## Bacteroides thetaiotaomicron BT_3868 (Beta-N-hexosaminidase, glycosyl hyrolase family 20) [Q8A103]

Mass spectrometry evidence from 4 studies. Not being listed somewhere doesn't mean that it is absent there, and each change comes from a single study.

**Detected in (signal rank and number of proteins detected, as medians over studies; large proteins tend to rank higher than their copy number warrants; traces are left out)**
  cultured cells | #1100 of 1800 (2 studies, 640 to 1500)
  cultured cells (Bacteroides thetaiotaomicron with Agathobacter rectalis) | #1300 of 2000 (1 study)

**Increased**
  egg-white protein vs glucose as sole carbon source — Bacteroides thetaiotaomicron VPI-5482 cultures in minimal medium — 11× (n=3)
  mucin vs glucose as sole carbon source — Bacteroides thetaiotaomicron VPI-5482 cultures in minimal medium — 16× (n=3)
  soy protein vs glucose as sole carbon source — Bacteroides thetaiotaomicron VPI-5482 cultures in minimal medium — 7.2× (n=3)
  yeast protein vs glucose as sole carbon source — Bacteroides thetaiotaomicron VPI-5482 cultures in minimal medium — 4.2× (n=3)
  egg-white protein vs yeast protein as sole carbon source — Bacteroides thetaiotaomicron VPI-5482 cultures in minimal medium — 2.5× (n=4)
  co-culture with Agathobacter rectalis vs mono-culture — Bacteroides thetaiotaomicron grown anaerobically in mGAM medium — 1.8× (n=4)
  rokA (glucokinase) deletion vs wild type — whole cells of Bacteroides thetaiotaomicron VPI-5482 — 2.1× (n=5)